**MUS81 (Structure-specific endonuclease subunit MUS81), Homo sapiens**

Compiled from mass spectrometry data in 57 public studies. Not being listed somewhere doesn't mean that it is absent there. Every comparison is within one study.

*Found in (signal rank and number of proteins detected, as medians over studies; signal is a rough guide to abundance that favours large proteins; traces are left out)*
KM12 cells | #2200 of 6700 (1 study)
Kasumi-1 cells | #1900 of 3000 (1 study)
D283 Med cells | #3600 of 9600 (1 study)
Ramos cells | #3200 of 6800 (1 study)
MOLM-13 cells | #2500 of 3800 (1 study)
Flp-In 293 cells | #3900 of 7700 (1 study)
PEO1 cells | #3600 of 6300 (1 study)
HAP1 cells | #4100 of 7600 (1 study)
germinal vesicle oocytes | #3700 of 6000 (1 study)
1321N1 cells | #5000 of 11000 (1 study)
A549 cells (Homo sapiens with Influenza A virus) | #4600 of 8600 (1 study)
IMR-90 cells | #4300 of 7500 (1 study)
HCT116 cells | #5000 of 9700 (2 studies, 3400 to 6600)
blastocyst | #3900 of 5800 (1 study)
SH-SY5Y cells | #5000 of 8900 (2 studies, 4000 to 5900)
Flp-In T-REx 293 cells | #4900 of 8300 (1 study)
RC-K8 cells | #4800 of 7800 (1 study)
Hep3B2.1-7 cells | #4500 of 6600 (1 study)
Merkel cell carcinoma xenograft tumor (Homo sapiens with Mus musculus) | #5800 of 11000 (1 study)
HEK293T cells | #5000 of 7800 (3 studies, 3400 to 5100)
OV231 cells | #4800 of 7200 (1 study)
HEK293 cells | #5500 of 8800 (4 studies, 3100 to 6700)
HT-29 cells | #5100 of 7500 (1 study)
Jurkat cells | #5300 of 7700 (1 study)
PANC-1 cells | #5300 of 7800 (1 study)
iPSC-derived cardiomyocytes | #6500 of 11000 (1 study)
SW480 cells | #5700 of 8500 (1 study)
JJN-3 cells | #5800 of 8400 (1 study)
NCI-H929 cells | #5800 of 8500 (1 study)
HT-1080 cells | #5700 of 8200 (1 study)
Huh7 cells | #6600 of 11000 (1 study)
MDA-MB-468 cells | #6900 of 11000 (1 study)
SK-MEL-28 cells | #7100 of 11000 (1 study)

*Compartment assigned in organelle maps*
high-density nucleosol, including ribosome | HCC827 cells, MCF7 cells, NCI-H322 cells, U251 cells
nucleus | NCI-H1975 cells, NCI-H2009 cells, NCI-H727 cells

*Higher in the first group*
Torin vs DMSO, in cultured human cells (FamC set): 1.3× (n=4)
late basophilic stage vs proerythroblast/early basophilic stage, in FACS-sorted erythroid cells from in vitro differentiation of human CD34+ hematopoietic stem and progenitor cells: 1.6× (n=4)
doxycycline-induced EWSR1-FLI1 knockdown vs untreated, in human EW-7 Ewing sarcoma cells with doxycycline-inducible EWSR1-FLI1 shRNA: 2.4× (n=3)
doxycycline-induced AFG3L2 E408Q vs uninduced (DMSO), in human HEK cells with inducible His-tagged AFG3L2: 1.7× (n=5)
doxycycline-induced SPG7 E409Q vs uninduced (DMSO), in human HEK cells with inducible His-tagged SPG7: 1.8× (n=5)
activation for 6 h vs unstimulated, in human Jurkat T cells: 1.8× (n=3)
activation for 18 h vs unstimulated, in human Jurkat T cells: 1.7× (n=3)
squamous cell carcinoma vs adenocarcinoma, in early-stage non-small cell lung cancer tumours: 1.4× (n=32)

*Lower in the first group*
CR-1-31-B (10 nM, 36 h) vs DMSO, in BRAF-inhibitor-resistant human A375R melanoma cells selected with PLX4032: 1.5× (n=4)
gefitinib-resistant HCC827/GR vs parental HCC827, in human HCC827 lung adenocarcinoma cells: quantified only in HCC827 parental (n=3)
CB039 (24 h) vs DMSO, in human HCT-116 colon cancer cells: 1.6× (n=4)
chronic heat stress 39 °C for 4 days vs 37 °C, Hsp90α knockout, in human HEK293T cells: 2.1× (n=3)
replicative senescent vs proliferative, in NP-40-insoluble fraction of human IMR90 lung fibroblasts: 2.4× (n=4)
replicative senescent vs proliferative, both ATP-supplemented, in NP-40-insoluble fraction of human IMR90 lung fibroblasts: 2.3× (n=4)
replicative senescent vs proliferative, in total lysate of human IMR90 lung fibroblasts: quantified only in Proliferative (n=4)
Inflachromene (5 days) vs untreated, in proliferative early-passage human IMR90 lung fibroblasts: quantified only in untreated (n=3)
serum starvation (0.01% FBS, 1 day) vs complete medium, in proliferative early-passage human IMR90 lung fibroblasts: 4.5× (n=3)
day 8 vs day 0 of neuronal differentiation, in H9 human embryonic stem cells differentiating into induced neurons by NGN2 induction: 1.3× (n=2)
day 10 vs day 0 of neuronal differentiation, in H9 human embryonic stem cells differentiating into induced neurons by NGN2 induction: 1.5× (n=2)
day 12 vs day 0 of neuronal differentiation, in H9 human embryonic stem cells differentiating into induced neurons by NGN2 induction: 1.5× (n=2)
day 7 of neuronal induction vs undifferentiated iPSCs, in human iPSC-derived cells carrying doxycycline-inducible NGN2, cultured feeder-free: 2.6× (n=3)
10 nM R1881 vs ethanol vehicle, in human LNCaP cells grown in charcoal-stripped serum medium: quantified only in vehicle (n=3)
WEHI-092 (6 h) vs DMSO, in human MDA-MB-231 breast cancer cells: 1.6× (n=5)
RMC-7977 (24 h) vs DMSO, in human PANC-1 pancreatic cancer cells: 1.7× (n=3)
RMC-7977 (168 h) vs DMSO, in human PANC-1 pancreatic cancer cells: 2.9× (n=3)
differentiation for 10 days vs undifferentiated, wild type, in human SH-SY5Y neuroblastoma cells: 2.4× (n=3)

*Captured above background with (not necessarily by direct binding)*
PLK1-3HA pull-down vs control pull-down, in anti-HA pull-downs from human cultured cells arrested in mitosis with nocodazole and treated with BI-2536: 22× (n=6)
BirA*-ARGLU1 pull-down vs BirA* alone, both vehicle-treated, in BioID streptavidin pull-downs of BirA*-ARGLU1 from human Flp-In T-REx 293 cells vs streptavidin pull-downs of BirA* control from human Flp-In T-REx 293 cells: quantified only in ARGLU1 vehicle (n=2)
anti-IGF2BP3 pull-down vs control IgG, DMSO vehicle, in anti-IGF2BP3 or control IgG immunoprecipitates from human HCT116 cells: quantified only in IGF2BP3 DMSO (n=3)
anti-IGF2BP3 pull-down vs control IgG, tunicamycin, in anti-IGF2BP3 or control IgG immunoprecipitates from human HCT116 cells: quantified only in IGF2BP3 tunicamycin (n=3)
anti-IGF2BP3 pull-down with RNase wash vs control IgG, DMSO vehicle, in anti-IGF2BP3 or control IgG immunoprecipitates from human HCT116 cells: quantified only in IGF2BP3 DMSO RNase (n=3)
wild-type HA-N-MYC pull-down vs control pull-down, in anti-HA pull-downs from human HEK293 cells: 3.3× (n=2)
P44L HA-N-MYC pull-down vs control pull-down, in anti-HA pull-downs from human HEK293 cells: 2.8× (n=2)
Flag-Tet2CD pull-down vs empty vector pull-down, in anti-FLAG pull-downs from human SW620 colon cancer cells: quantified only in SW620 Tet2CD (n=3, technical repeats)
TurboID-Δ133p53β pull-down vs TurboID alone, in streptavidin pull-downs from human U2OS Flp-In T-REx cells expressing TurboID fusions, induced with tetracycline for 24 h: quantified only in Δ133p53β (n=3)

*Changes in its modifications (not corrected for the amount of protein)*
S95 phosphorylation (Q96NY9): MRTX1257 (72 h) vs DMSO, in human NCI-H358 lung cancer cells: 1.9× lower (n=4)
S95 phosphorylation (Q96NY9): tamoxifen-resistant (TAMR) vs parental, both serum-starved and unstimulated, in human MCF7 breast cancer cells: 6.4× lower (n=3)
S95 phosphorylation (Q96NY9): cisplatin for 24 h vs untreated, V5-CT45 cells, in human OVCAR5 ovarian cancer cells: 4.3× higher (n=4)
S95 phosphorylation (Q96NY9): DYRK1B-SFB overexpression (doxycycline, 36 h) vs DYRK1B control line, in human RPE1 epithelial cells: 2.4× lower (n=2)
S95 phosphorylation (Q96NY9): LB-100 (4 µM, 12 h) vs untreated, in human SW-480 colorectal adenocarcinoma cells: 1.6× lower (n=4)